# Arabidopsis thaliana NCA1 – Protein NCA1

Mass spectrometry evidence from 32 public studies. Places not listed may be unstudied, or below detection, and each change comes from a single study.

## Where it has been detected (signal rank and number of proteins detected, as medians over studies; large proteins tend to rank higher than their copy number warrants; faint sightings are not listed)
- leaf | #1500 of 3000 (5 studies, 1200 to 2100)
- seedling | #2100 of 5000 (12 studies, middle half 1800 to 2600)
- cell suspension culture | #2100 of 4800 (1 study)
- leaf epidermis (Arabidopsis thaliana with Fusarium graminearum) | #1800 of 3600 (1 study)
- leaf epidermis | #2000 of 3700 (1 study)
- whole plant | #2300 of 4800 (4 studies, 2300 to 2400)
- rosette | #2400 of 4600 (2 studies, 2200 to 2600)
- seed | #3200 of 7800 (1 study)
- shoot | #3700 of 6000 (3 studies, 2200 to 4300)

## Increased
- simultaneous copper and iron deficiency vs control — rosette leaves of hydroponically grown Arabidopsis thaliana Col-0 plants — 2.5× (n=4)
- imbibed (48 h) vs after-ripened seeds, monosomal fraction — seeds of Arabidopsis thaliana accession Cvi-0 — 1.9× (n=3)
- Cvi-0 vs Col-0, imbibed seeds, polysomal fraction — seeds of Arabidopsis thaliana accession Cvi-0 vs seeds of Arabidopsis thaliana accession Col-0 — 2.5× (n=3)
- 24 h white light vs 0 h (etiolated) — whole seedlings of Arabidopsis thaliana Col-0 grown 3 days in the dark — 1.8× (n=3)
- 72 h white light vs 0 h (etiolated) — whole seedlings of Arabidopsis thaliana Col-0 grown 3 days in the dark — 2.2× (n=3)
- 96 h white light vs 0 h (etiolated) — whole seedlings of Arabidopsis thaliana Col-0 grown 3 days in the dark — 2.9× (n=3)
- carbon starvation vs control with carbon, in atg8 nine-gene mutant — Arabidopsis thaliana plants — 1.6× (n=4)

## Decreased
- 150 mM NaCl for 2 days vs untreated, in Col-0 — seedlings of Arabidopsis thaliana Col-0 — 2.1× (n=3)

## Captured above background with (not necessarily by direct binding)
- AHA-labelled click enrichment vs no-AHA control — click-enriched newly synthesized proteins from Arabidopsis thaliana seedlings — 2.6× (n=4)

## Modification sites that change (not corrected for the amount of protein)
- K219 ubiquitination (K-ε-GG) (Q9M2V1): dexamethasone (10 µM, 6 h, VND7 induction) vs mock, in VND7-VP16-GR line — 10-day-old Arabidopsis thaliana seedlings — 3.3× higher (n=4)